TG 16:1_18:1_18:1

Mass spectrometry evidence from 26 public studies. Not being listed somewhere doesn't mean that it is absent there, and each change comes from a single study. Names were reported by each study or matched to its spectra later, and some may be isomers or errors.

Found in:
- left ventricle (Homo sapiens) [2 studies]
- MIA PaCa-2 cells (Homo sapiens) [2 studies]
- blood plasma (Mus musculus) [2 studies]
- right ventricle (Ovis aries) [2 studies]
- Angus cells (Canis lupus familiaris) [1 study]
- CMT12 cells (Canis lupus familiaris) [1 study]
- CMT27 cells (Canis lupus familiaris) [1 study]
- D17 cells (Canis lupus familiaris) [1 study]
- Moresco cells (Canis lupus familiaris) [1 study]
- OSA8 cells (Canis lupus familiaris) [1 study]
- Tyler1 cells (Canis lupus familiaris) [1 study]
- head (Drosophila melanogaster) [1 study]
- HEK293 cells (Homo sapiens) [1 study]
- A375 cells (Homo sapiens) [1 study]
- HCT116 spheroids (Homo sapiens) [1 study]
- HT-29 spheroids (Homo sapiens) [1 study]
- U2OS cells (Homo sapiens) [1 study]
- blood plasma (Homo sapiens) [1 study]
- PANC-1 cells (Homo sapiens) [1 study]
- Hep3B cells (Homo sapiens) [1 study]
- adipocyte spheroids (Homo sapiens) [1 study]
- white adipose tissue (Homo sapiens) [1 study]
- C2C12 cells (Mus musculus) [1 study]
- ear skin (Mus musculus) [1 study]
- heart (Mus musculus) [1 study]
- adipose tissue (Mus musculus) [1 study]
- lung (Mus musculus) [1 study]
- CD8+ T cells (Mus musculus) [1 study]
- pancreatic tumor cancer cells (Mus musculus) [1 study]
- bone marrow-derived macrophages (Mus musculus) [1 study]
- perigonadal white adipose tissue (Mus musculus) [1 study]

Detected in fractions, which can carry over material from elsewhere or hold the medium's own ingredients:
- skeletal muscle, mitochondria (Mus musculus) [1 study]
- blood plasma, lipoprotein fractions (Mus musculus) [1 study]

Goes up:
- diabetic kidney disease vs healthy control — blood plasma of adult human donors — 1.6x (n=15)
- LPS plus IFNγ vs untreated — bone marrow-derived macrophages from mice — 45x (n=4)
- 3 days after induction of differentiation vs preadipocytes — primary human subcutaneous white preadipocytes expanded in culture and differentiated into adipocytes — 5.9x (n=3)
- dimerizer (24 h) vs untreated — human U2OS osteosarcoma cells expressing Dmr-PERK — 1.8x (n=3)
- diabetic kidney disease vs healthy control — urine of adult human donors — 1.5x (n=15)

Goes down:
- pansteatitis-affected vs healthy, in males — plasma of wild male Mozambique tilapia — 1.9x (n=13)